# E2R7F3 Uncharacterized protein in Canis lupus

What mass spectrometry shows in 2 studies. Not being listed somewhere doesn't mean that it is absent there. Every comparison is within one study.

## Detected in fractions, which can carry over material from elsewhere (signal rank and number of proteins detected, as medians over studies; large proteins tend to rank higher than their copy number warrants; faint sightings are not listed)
  jejunum, mucus  no. 690 of 3500 (1 study)
  distal colon, mucus  no. 930 of 3600 (1 study)
  duodenum, mucus  no. 940 of 3300 (1 study)
  proximal colon, mucus  no. 960 of 3200 (1 study)

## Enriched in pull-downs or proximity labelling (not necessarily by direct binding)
  anti-GFP pull-downs from MDCK-C7 cells expressing tagged human claudins or GFP | claudin 10b pull-down vs GFP alone | 4.3x (n=4)
  anti-GFP pull-downs from MDCK-C7 cells expressing tagged human claudins or GFP | claudin 12 pull-down vs GFP alone | 2.1x (n=4)